Proteins co-purifying with FLAG-tagged ARID1A in etoposide-treated human MCF10A breast epithelial cells

FLAG-tagged ARID1A was expressed in MCF10A cells, a non-tumorigenic human mammary epithelial line. The cells were treated with etoposide, a topoisomerase II poison that creates DNA double-strand breaks. ARID1A and its associated proteins were then purified on anti-FLAG beads and compared with anti-FLAG purifications from cells without a tagged bait. ARID1A is a DNA-binding subunit of the SWI/SNF (BAF) chromatin-remodelling complex.

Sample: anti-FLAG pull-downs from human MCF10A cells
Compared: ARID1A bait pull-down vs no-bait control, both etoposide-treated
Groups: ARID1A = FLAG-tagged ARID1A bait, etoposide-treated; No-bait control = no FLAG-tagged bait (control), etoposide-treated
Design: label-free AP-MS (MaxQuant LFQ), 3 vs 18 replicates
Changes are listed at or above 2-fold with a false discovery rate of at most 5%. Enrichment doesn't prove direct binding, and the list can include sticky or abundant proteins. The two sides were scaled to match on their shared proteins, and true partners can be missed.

Of 792 proteins tested, 11 were enriched.

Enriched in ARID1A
SWI/SNF complex subunit SMARCC1 (SMARCC1) | 1600-fold
AT-rich interactive domain-containing protein 1A (ARID1A) | 1400-fold
SWI/SNF-related matrix-associated actin-dependent regulator of chromatin subfamily A member 4 (SMARCA4) | 590-fold
SWI/SNF complex subunit SMARCC2 (SMARCC2) | 200-fold
Actin-like protein 6A (ACTL6A) | 140-fold
SWI/SNF-related matrix-associated actin-dependent regulator of chromatin subfamily D member 2 (SMARCD2) | 75-fold

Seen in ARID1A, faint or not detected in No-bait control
SWI/SNF-related matrix-associated actin-dependent regulator of chromatin subfamily B member 1 (SMARCB1) | 3/3 replicates
SWI/SNF-related matrix-associated actin-dependent regulator of chromatin subfamily A member 2 (SMARCA2) | 3/3 replicates
B-cell CLL/lymphoma 7 protein family member C (BCL7C) | 3/3 replicates
Parafibromin (CDC73) | 3/3 replicates
Protein SSXT (SS18) | 3/3 replicates

Nearly every enriched protein belongs to the BAF chromatin-remodelling complex: the ATPases SMARCA4 and SMARCA2, the scaffolds SMARCC1 and SMARCC2, ACTL6A, SMARCD2, SMARCB1, BCL7C and SS18. This shows that tagged ARID1A was incorporated into intact BAF assemblies. CDC73 is a subunit of the separate PAF1 transcription-elongation complex.